## WDR26 (WD repeat-containing protein 26), Sus scrofa

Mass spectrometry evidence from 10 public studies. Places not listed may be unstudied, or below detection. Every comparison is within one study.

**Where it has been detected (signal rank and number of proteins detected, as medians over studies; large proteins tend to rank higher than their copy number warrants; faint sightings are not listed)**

  endometrium  no. 1700 of 5100 (1 study)
  pituitary gland  no. 2200 of 6400 (1 study)
  pancreas  no. 2300 of 6900 (1 study)
  pancreatic ductal organoids  no. 2900 of 8300 (1 study)
  granulosa cells  no. 2400 of 4300 (1 study)
  cerebral cortex  no. 2600 of 4600 (1 study)
  liver  no. 3000 of 5600 (1 study)
  lung  no. 3400 of 6100 (1 study)
  anterior pituitary cells  no. 3600 of 6400 (1 study)
  caudate nucleus  no. 3500 of 5100 (1 study)
  right atrium  no. 3500 of 5200 (1 study)
  left atrium  no. 3600 of 5200 (1 study)